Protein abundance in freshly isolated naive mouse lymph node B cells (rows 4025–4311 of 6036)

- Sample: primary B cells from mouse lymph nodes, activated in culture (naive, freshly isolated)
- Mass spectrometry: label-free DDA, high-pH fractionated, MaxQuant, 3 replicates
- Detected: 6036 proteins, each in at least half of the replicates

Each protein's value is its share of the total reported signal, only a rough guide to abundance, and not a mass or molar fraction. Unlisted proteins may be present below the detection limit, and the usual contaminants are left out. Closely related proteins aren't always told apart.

rank	gene	protein	abundance (ppm)	found_in
4025	Cog7	Conserved oligomeric Golgi complex subunit 7	7.5	3/3
4026	Nptn	Neuroplastin	7.5	3/3
4027	Prcp	Lysosomal Pro-X carboxypeptidase	7.4	3/3
4028	Prmt9	Protein arginine N-methyltransferase 9	7.4	3/3
4029	Gtf2e1	General transcription factor IIE subunit 1	7.4	3/3
4030	Pde6d	Retinal rod rhodopsin-sensitive cGMP 3',5'-cyclic phosphodiesterase subunit delta	7.4	3/3
4031	Romo1	Reactive oxygen species modulator 1	7.4	3/3
4032	Mef2d	Myocyte-specific enhancer factor 2D	7.4	3/3
4033	P10404	MLV-related proviral Env polyprotein	7.4	3/3
4034	Pelo	Protein pelota homolog	7.4	3/3
4035	Mrps16	Small ribosomal subunit protein bS16m	7.4	3/3
4036	Lamtor3	Ragulator complex protein LAMTOR3	7.4	3/3
4037	Riox1	Ribosomal oxygenase 1	7.4	3/3
4038	Tmem243	Transmembrane protein 243, mitochondrial	7.4	3/3
4039	Polr2m	DNA-directed RNA polymerase II subunit GRINL1A	7.4	3/3
4040	Prpf18	Pre-mRNA-splicing factor 18	7.4	3/3
4041	Ube2g2	Ubiquitin-conjugating enzyme E2 G2	7.4	3/3
4042	Mmp10/Mmp3	Stromelysin-2	7.4	2/3
4043	Mast4	Microtubule-associated serine/threonine-protein kinase 4	7.4	3/3
4044	Rrp36	Ribosomal RNA processing protein 36 homolog	7.4	3/3
4045	Sun1	SUN domain-containing protein 1	7.4	3/3
4046	Bicral	BRD4-interacting chromatin-remodeling complex-associated protein-like	7.4	3/3
4047	Atp11c	Phospholipid-transporting ATPase 11C	7.4	3/3
4048	Maea	E3 ubiquitin-protein transferase MAEA	7.3	3/3
4049	Nudt15	Nucleotide triphosphate diphosphatase NUDT15	7.3	3/3
4050	Jak3	Tyrosine-protein kinase JAK3	7.3	3/3
4051	Traf3ip2	E3 ubiquitin ligase TRAF3IP2	7.3	3/3
4052	Naa30	N-alpha-acetyltransferase 30	7.3	3/3
4053	Cep192	Centrosomal protein 192	7.3	3/3
4054	Bloc1s1	Biogenesis of lysosome-related organelles complex 1 subunit 1	7.3	3/3
4055	Taf8	Transcription initiation factor TFIID subunit 8	7.3	3/3
4056	Bsg	Basigin	7.3	3/3
4057	Ergic3	Endoplasmic reticulum-Golgi intermediate compartment protein 3	7.3	3/3
4058	Cars2	Probable cysteine--tRNA ligase, mitochondrial	7.2	3/3
4059	Lpcat3	Lysophospholipid acyltransferase 5	7.2	3/3
4060	Mettl14	N(6)-adenosine-methyltransferase non-catalytic subunit METTL14	7.2	3/3
4061	Arg1	Arginase-1	7.2	3/3
4062	Fam98a	Protein FAM98A	7.2	3/3
4063	Mrpl49	Large ribosomal subunit protein mL49	7.2	3/3
4064	Ghitm	Growth hormone-inducible transmembrane protein	7.2	3/3
4065	Acadsb	Short/branched chain specific acyl-CoA dehydrogenase, mitochondrial	7.2	3/3
4066	Ppp2r2d	Serine/threonine-protein phosphatase 2A 55 kDa regulatory subunit B delta isoform	7.2	3/3
4067	Atg2b	Autophagy-related protein 2 homolog B	7.2	3/3
4068	Commd7	COMM domain-containing protein 7	7.2	3/3
4069	Dmac1	Distal membrane-arm assembly complex protein 1	7.2	3/3
4070	Kat5	Histone acetyltransferase KAT5	7.2	3/3
4071	Srd5a3	Polyprenal reductase	7.2	3/3
4072	Arl2	ADP-ribosylation factor-like protein 2	7.2	3/3
4073	Gstz1	Maleylacetoacetate isomerase	7.2	3/3
4074	Nrde2	Nuclear exosome regulator NRDE2	7.2	3/3
4075	Nsun4	5-cytosine rRNA methyltransferase NSUN4	7.2	3/3
4076	Slamf1	Signaling lymphocytic activation molecule	7.2	3/3
4077	Hsf1	Heat shock factor protein 1	7.2	3/3
4078	Zhx2	Zinc fingers and homeoboxes protein 2	7.2	3/3
4079	Zdhhc20	Palmitoyltransferase ZDHHC20	7.1	3/3
4080	Paip1	Polyadenylate-binding protein-interacting protein 1	7.1	3/3
4081	Rrp15	RRP15-like protein	7.1	3/3
4082	Adissp	Adipose-secreted signaling protein	7.1	3/3
4083	Tubb6	Tubulin beta-6 chain	7.1	2/3
4084	Pphln1	Periphilin-1	7.1	3/3
4085	Ttc9c	Tetratricopeptide repeat protein 9C	7.1	3/3
4086	Fam120b	Constitutive coactivator of peroxisome proliferator-activated receptor gamma	7.1	2/3
4087	Dynlt1	Dynein light chain Tctex-type 1	7.1	3/3
4088	Shoc2	Leucine-rich repeat protein SHOC-2	7.1	3/3
4089	Aldh3b1	Aldehyde dehydrogenase family 3 member B1	7.1	3/3
4090	Serpinb6	Serpin B6	7.1	3/3
4091	Ttf1	Transcription termination factor 1	7.1	3/3
4092	Mrpl50	Large ribosomal subunit protein mL50	7.1	3/3
4093	Rai1	Retinoic acid-induced protein 1	7.1	3/3
4094	Ampd3	AMP deaminase 3	7.1	3/3
4095	Thumpd2	U6 snRNA (guanine-N(2))-methyltransferase THUMPD2	7	3/3
4096	Mllt1	Btk-PH-domain binding protein	7	3/3
4097	Fra10ac1	Protein FRA10AC1 homolog	7	3/3
4098	Ddx49	Probable ATP-dependent RNA helicase DDX49	7	3/3
4099	Gk	Glycerol kinase	7	3/3
4100	Ndufaf2	NADH dehydrogenase [ubiquinone] 1 alpha subcomplex assembly factor 2	7	3/3
4101	Usp16	Ubiquitin carboxyl-terminal hydrolase 16	7	3/3
4102	Spen	Msx2-interacting protein	7	3/3
4103	Mcrs1	Microspherule protein 1	7	3/3
4104	Serpinb9	Leukocyte elastase inhibitor	7	3/3
4105	Cnrip1	CB1 cannabinoid receptor-interacting protein 1	7	3/3
4106	Tbc1d22a	TBC1 domain family member 22A	7	3/3
4107	Rad9a	Cell cycle checkpoint control protein RAD9A	7	3/3
4108	Tbc1d10b	TBC1 domain family member 10B	7	3/3
4109	Slc25a10	Mitochondrial dicarboxylate carrier	7	3/3
4110	Eif1a	Eukaryotic translation initiation factor 1A	7	3/3
4111	Vamp7	Vesicle-associated membrane protein 7	7	3/3
4112	Ccdc86	Coiled-coil domain-containing protein 86	7	3/3
4113	Pcm1	Pericentriolar material 1 protein	6.9	3/3
4114	Kin	DNA/RNA-binding protein KIN17	6.9	3/3
4115	Tab2	TGF-beta-activated kinase 1 and MAP3K7-binding protein 2	6.9	3/3
4116	Kansl3	KAT8 regulatory NSL complex subunit 3	6.9	3/3
4117	Lpp	Lipoma-preferred partner homolog	6.9	3/3
4118	Esf1	ESF1 homolog	6.9	3/3
4119	Rasa1	Ras GTPase-activating protein 1	6.9	3/3
4120	Ing5	Inhibitor of growth protein 5	6.9	3/3
4121	Mfsd10	Major facilitator superfamily domain-containing protein 10	6.9	3/3
4122	Zbtb11	Zinc finger and BTB domain-containing protein 11	6.9	3/3
4123	Jakmip1	Janus kinase and microtubule-interacting protein 1	6.9	3/3
4124	Jmjd6	Bifunctional arginine demethylase and lysyl-hydroxylase JMJD6	6.9	3/3
4125	Ghdc	GH3 domain-containing protein	6.9	3/3
4126	Ndufaf7	Protein arginine methyltransferase NDUFAF7, mitochondrial	6.9	3/3
4127	Parp10	Protein mono-ADP-ribosyltransferase PARP10	6.9	3/3
4128	Dcp1b	mRNA-decapping enzyme 1B	6.8	3/3
4129	Mlh1	DNA mismatch repair protein Mlh1	6.8	3/3
4130	Rpe	Ribulose-phosphate 3-epimerase	6.8	3/3
4131	Eif2ak2	Interferon-induced, double-stranded RNA-activated protein kinase	6.8	3/3
4132	Rwdd1	RWD domain-containing protein 1	6.8	3/3
4133	Phactr4	Phosphatase and actin regulator 4	6.8	3/3
4134	Eya3	Protein phosphatase EYA3	6.8	3/3
4135	Gtpbp3	5-taurinomethyluridine-[tRNA] synthase subunit GTPB3, mitochondrial	6.8	3/3
4136	Cdk17	Cyclin-dependent kinase 17	6.8	3/3
4137	Mphosph6	M-phase phosphoprotein 6	6.8	3/3
4138	Zfand1	AN1-type zinc finger protein 1	6.8	3/3
4139	Plekho1	Pleckstrin homology domain-containing family O member 1	6.8	3/3
4140	Birc2	Baculoviral IAP repeat-containing protein 2	6.8	3/3
4141	Wipi2	WD repeat domain phosphoinositide-interacting protein 2	6.8	3/3
4142	Clk3	Dual specificity protein kinase CLK3	6.8	3/3
4143	Foxn3	Forkhead box protein N3	6.8	3/3
4144	Gcfc2	Intron Large complex component GCFC2	6.8	3/3
4145	Rras	Ras-related protein R-Ras	6.7	3/3
4146	Imp3	U3 small nucleolar ribonucleoprotein protein IMP3	6.7	3/3
4147	Lrrc57	Leucine-rich repeat-containing protein 57	6.7	3/3
4148	Larp4	La-related protein 4	6.7	3/3
4149	Tomm22	Mitochondrial import receptor subunit TOM22 homolog	6.7	3/3
4150	Bcl7c	B-cell CLL/lymphoma 7 protein family member C	6.7	3/3
4151	Dym	Dymeclin	6.7	3/3
4152	Vps72	Vacuolar protein sorting-associated protein 72 homolog	6.7	3/3
4153	Brd7	Bromodomain-containing protein 7	6.7	3/3
4154	Rybp	RING1 and YY1-binding protein	6.7	3/3
4155	Ferry3	FERRY endosomal RAB5 effector complex subunit 3	6.7	3/3
4156	Pih1d1	PIH1 domain-containing protein 1	6.7	3/3
4157	Pot1	Protection of telomeres protein 1	6.7	3/3
4158	Crlf2	Cytokine receptor-like factor 2	6.7	3/3
4159	Akap11	A kinase anchor protein 11	6.6	3/3
4160	Lars2	Probable leucine--tRNA ligase, mitochondrial	6.6	3/3
4161	Tcf20	Transcription factor 20	6.6	3/3
4162	Polr2i	DNA-directed RNA polymerase II subunit RPB9	6.6	3/3
4163	Crtc3	CREB-regulated transcription coactivator 3	6.6	3/3
4164	Gpr183	G-protein coupled receptor 183	6.6	3/3
4165	Map3k11	Mitogen-activated protein kinase kinase kinase 11	6.6	2/3
4166	Wdr45	WD repeat domain phosphoinositide-interacting protein 4	6.6	3/3
4167	Rpp25l	Ribonuclease P protein subunit p25-like protein	6.6	3/3
4168	Agfg2	Arf-GAP domain and FG repeat-containing protein 2	6.6	3/3
4169	Crk	Adapter molecule crk	6.6	3/3
4170	Tgfb1	Transforming growth factor beta-1 proprotein	6.6	3/3
4171	Senp3	Sentrin-specific protease 3	6.6	3/3
4172	Spast	Spastin	6.6	3/3
4173	Dars2	Aspartate--tRNA ligase, mitochondrial	6.6	3/3
4174	Rbl2	Retinoblastoma-like protein 2	6.6	3/3
4175	Fsaf1	40S small subunit processome assembly factor 1	6.5	3/3
4176	Ing1	Inhibitor of growth protein 1	6.5	3/3
4177	Lxn	Latexin	6.5	3/3
4178	Zfx	Zinc finger X-chromosomal protein	6.5	3/3
4179	Ube2e1	Ubiquitin-conjugating enzyme E2 E1	6.5	3/3
4180	Fundc2	FUN14 domain-containing protein 2	6.5	3/3
4181	Hccs	Holocytochrome c-type synthase	6.5	3/3
4182	Znf346	Zinc finger protein 346	6.5	3/3
4183	Rtf2	Replication termination factor 2	6.5	3/3
4184	Tent4b	Terminal nucleotidyltransferase 4B	6.4	3/3
4185	Kmt5c	Histone-lysine N-methyltransferase KMT5C	6.4	3/3
4186	Nkap	NF-kappa-B-activating protein	6.4	3/3
4187	Zcchc17	Zinc finger CCHC domain-containing protein 17	6.4	3/3
4188	Chid1	Chitinase domain-containing protein 1	6.4	3/3
4189	Pdcl	Phosducin-like protein	6.4	3/3
4190	Cul4a	Cullin-4A	6.4	3/3
4191	Ndc1	Nucleoporin NDC1	6.4	3/3
4192	Prr12	Proline-rich protein 12	6.4	3/3
4193	Fhip2a	FHF complex subunit HOOK interacting protein 2A	6.4	3/3
4194	Lpcat2	Lysophosphatidylcholine acyltransferase 2	6.4	3/3
4195	Erlin1	Erlin-1	6.4	3/3
4196	Orc3	Origin recognition complex subunit 3	6.4	3/3
4197	Cd200	OX-2 membrane glycoprotein	6.4	3/3
4198	Trim30a	Tripartite motif-containing protein 30A	6.4	3/3
4199	Slc25a19	Mitochondrial thiamine pyrophosphate carrier	6.4	3/3
4200	Lgals8	Galectin-8	6.4	3/3
4201	P01630	Ig kappa chain V-II region 7S34.1	6.4	3/3
4202	Alg1	Chitobiosyldiphosphodolichol beta-mannosyltransferase	6.4	3/3
4203	Gale	UDP-glucose 4-epimerase	6.4	3/3
4204	Abt1	Activator of basal transcription 1	6.4	3/3
4205	Tsc1	Hamartin	6.4	3/3
4206	Utp25	U3 small nucleolar RNA-associated protein 25 homolog	6.4	3/3
4207	Tubgcp4	Gamma-tubulin complex component 4	6.3	3/3
4208	Alg11	GDP-Man:Man(3)GlcNAc(2)-PP-Dol alpha-1,2-mannosyltransferase	6.3	3/3
4209	Tmem11	Transmembrane protein 11, mitochondrial	6.3	3/3
4210	Sec61g	Protein transport protein Sec61 subunit gamma	6.3	3/3
4211	Fam98c	Family with sequence similarity 98, member C	6.3	3/3
4212	Ampd2	AMP deaminase 2	6.3	3/3
4213	Zmiz2	Zinc finger MIZ domain-containing protein 2	6.3	3/3
4214	Znf668	Zinc finger protein 668	6.3	3/3
4215	Mrps18b	Small ribosomal subunit protein mS40	6.3	3/3
4216	Dlg1	Disks large homolog 1	6.3	3/3
4217	Man1a2	Mannosyl-oligosaccharide 1,2-alpha-mannosidase IB	6.3	3/3
4218	Fnta	Protein farnesyltransferase/geranylgeranyltransferase type-1 subunit alpha	6.3	3/3
4219	Exoc8	Exocyst complex component 8	6.3	3/3
4220	Fdps	Farnesyl pyrophosphate synthase	6.3	3/3
4221	Slc12a9	Solute carrier family 12 member 9	6.3	3/3
4222	Gemin4	Gem (Nuclear organelle) associated protein 4	6.2	3/3
4223	Top3b	DNA topoisomerase 3-beta-1	6.2	3/3
4224	Tlk2	Serine/threonine-protein kinase tousled-like 2	6.2	3/3
4225	Nadsyn1	Glutamine-dependent NAD(+) synthetase	6.2	3/3
4226	Abhd6	Monoacylglycerol lipase ABHD6	6.2	3/3
4227	Far1	Fatty acyl-CoA reductase 1	6.2	3/3
4228	Mtch1	Mitochondrial carrier homolog 1	6.2	3/3
4229	Atg16l1	Autophagy-related protein 16-1	6.2	3/3
4230	Tmem175	Endosomal/lysosomal proton channel TMEM175	6.2	3/3
4231	Amy1	Alpha-amylase 1	6.2	3/3
4232	Mrfap1	MORF4 family-associated protein 1	6.2	3/3
4233	Rbmx2	RNA-binding motif protein, X-linked 2	6.2	3/3
4234	Trip11	Thyroid hormone receptor interactor 11	6.2	3/3
4235	Sigmar1	Sigma non-opioid intracellular receptor 1	6.2	3/3
4236	Fibp	Acidic fibroblast growth factor intracellular-binding protein	6.2	3/3
4237	Gpatch1	G patch domain-containing protein 1	6.2	3/3
4238	Rif1	Telomere-associated protein RIF1	6.2	3/3
4239	Tmco1	Calcium load-activated calcium channel	6.1	3/3
4240	Ifit2	Interferon-induced protein with tetratricopeptide repeats 2	6.1	3/3
4241	Rflnb	Refilin-B	6.1	3/3
4242	Mrps11	Small ribosomal subunit protein uS11m	6.1	3/3
4243	Tmem9b	Transmembrane protein 9B	6.1	3/3
4244	Micos10	MICOS complex subunit Mic10	6.1	3/3
4245	Thap12	52 kDa repressor of the inhibitor of the protein kinase	6.1	3/3
4246	Washc3	WASH complex subunit 3	6.1	3/3
4247	Tln2	Talin-2	6.1	2/3
4248	Ptdss1	Phosphatidylserine synthase 1	6.1	3/3
4249	H1-6	Histone H1t	6.1	3/3
4250	Atp5pf	ATP synthase peripheral stalk subunit F6, mitochondrial	6.1	3/3
4251	Cox20	Cytochrome c oxidase assembly protein COX20, mitochondrial	6.1	3/3
4252	Gabpb1	GA-binding protein subunit beta-1	6	3/3
4253	Sap30	Histone deacetylase complex subunit SAP30	6	3/3
4254	Trappc9	Trafficking protein particle complex subunit 9	6	3/3
4255	Parp4	Protein mono-ADP-ribosyltransferase PARP4	6	3/3
4256	Ypel5	Protein yippee-like 5	6	3/3
4257	Dnajc17	DnaJ homolog subfamily C member 17	6	3/3
4258	Bckdha	2-oxoisovalerate dehydrogenase subunit alpha, mitochondrial	6	3/3
4259	Zbtb14	Zinc finger and BTB domain-containing protein 14	6	3/3
4260	Mrtfb	Myocardin-related transcription factor B	6	3/3
4261	Tnip1	TNFAIP3-interacting protein 1	5.9	3/3
4262	Scd1	Acyl-CoA desaturase 1	5.9	3/3
4263	Fanci	Fanconi anemia group I protein homolog	5.9	3/3
4264	Nsmce4a	Non-structural maintenance of chromosomes element 4	5.9	3/3
4265	Pus3	tRNA pseudouridine(38/39) synthase	5.9	3/3
4266	Alg10b	Dol-P-Glc:Glc(2)Man(9)GlcNAc(2)-PP-Dol alpha-1,2-glucosyltransferase	5.9	3/3
4267	Tmem192	Transmembrane protein 192	5.9	3/3
4268	Tm6sf1	Transmembrane 6 superfamily member 1	5.9	3/3
4269	Ttc27	Tetratricopeptide repeat protein 27	5.9	3/3
4270	Mtf2	Metal-response element-binding transcription factor 2	5.9	3/3
4271	Nin	Ninein	5.9	3/3
4272	Dctn5	Dynactin subunit 5	5.9	3/3
4273	Q80WR5	UPF0688 protein C1orf174 homolog	5.9	3/3
4274	Zc3h12a	Endoribonuclease ZC3H12A	5.9	3/3
4275	Ibtk	Inhibitor of Bruton tyrosine kinase	5.9	3/3
4276	Atp2a1	Sarcoplasmic/endoplasmic reticulum calcium ATPase 1	5.8	3/3
4277	Sgsh	Heparan N-sulfatase	5.8	3/3
4278	Mrpl58	Large ribosomal subunit protein mL62	5.8	3/3
4279	Clcn7	H(+)/Cl(-) exchange transporter 7	5.8	3/3
4280	Nob1	RNA-binding protein NOB1	5.8	3/3
4281	Pcyt1a	Choline-phosphate cytidylyltransferase A	5.8	3/3
4282	Bend5	BEN domain-containing protein 5	5.8	3/3
4283	Ppp2cb	Serine/threonine-protein phosphatase 2A catalytic subunit beta isoform	5.8	3/3
4284	Tsr2	Pre-rRNA-processing protein TSR2 homolog	5.8	3/3
4285	Znf771	Zinc finger protein 771	5.8	3/3
4286	Brat1	Integrator complex assembly factor BRAT1	5.8	3/3
4287	Tex30	Testis-expressed protein 30	5.8	3/3
4288	Gabarap	Gamma-aminobutyric acid receptor-associated protein	5.8	3/3
4289	Zfp41	Zinc finger protein 41	5.7	3/3
4290	Itgb1	Integrin beta-1	5.7	3/3
4291	Nanp	N-acylneuraminate-9-phosphatase	5.7	3/3
4292	Hint3	Adenosine 5'-monophosphoramidase HINT3	5.7	3/3
4293	Kif13b	Kinesin-like protein	5.7	3/3
4294	Ap5z1	AP-5 complex subunit zeta-1	5.7	3/3
4295	Cux1	Homeobox protein cut-like 1	5.7	3/3
4296	Tpk1	Thiamine pyrophosphokinase 1	5.7	3/3
4297	Tmed4	Transmembrane emp24 domain-containing protein 4	5.7	3/3
4298	Mrps2	Small ribosomal subunit protein uS2m	5.7	3/3
4299	Mrpl53	Large ribosomal subunit protein mL53	5.7	3/3
4300	Sap30l	Histone deacetylase complex subunit SAP30L	5.7	3/3
4301	Pten	Phosphatidylinositol 3,4,5-trisphosphate 3-phosphatase and dual-specificity protein phosphatase PTEN	5.7	3/3
4302	Taf3	Transcription initiation factor TFIID subunit 3	5.7	3/3
4303	Dda1	DET1- and DDB1-associated protein 1	5.7	3/3
4304	C3	Complement C3	5.7	3/3
4305	Slc66a3	Solute carrier family 66 member 3	5.7	3/3
4306	Mrps28	Small ribosomal subunit protein bS1m	5.7	3/3
4307	Mrps21	Small ribosomal subunit protein bS21m	5.7	3/3
4308	Synj1	Synaptojanin-1	5.7	3/3
4309	Cenpe	Centromere-associated protein E	5.6	2/3
4310	Noc3l	Nucleolar complex protein 3 homolog	5.6	3/3
4311	Dhodh	Dihydroorotate dehydrogenase (quinone), mitochondrial	5.6	3/3